== SRSF7 – Serine and arginine rich splicing factor 7, Equus caballus [A0A3Q2HX46] ==

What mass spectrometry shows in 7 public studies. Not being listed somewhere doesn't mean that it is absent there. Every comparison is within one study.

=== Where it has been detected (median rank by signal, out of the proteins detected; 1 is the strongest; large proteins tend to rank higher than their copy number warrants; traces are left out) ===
• articular cartilage; no. 430 of 3000 (1 study)
• endometrium; no. 380 of 2000 (1 study)
• superficial digital flexor tendon; no. 620 of 4600 (1 study)
• common digital extensor tendon; no. 730 of 3800 (1 study)
• deep digital flexor tendon; no. 790 of 3900 (1 study)
• myofibroblasts; no. 1000 of 3200 (1 study)
• left atrium; no. 1000 of 3100 (3 studies, 580 to 1600)
• right atrium; no. 1400 of 3900 (2 studies, 1100 to 1700)
• right ventricle; no. 1500 of 4600 (1 study)
• left ventricle; no. 1600 of 3600 (2 studies, 1400 to 1700)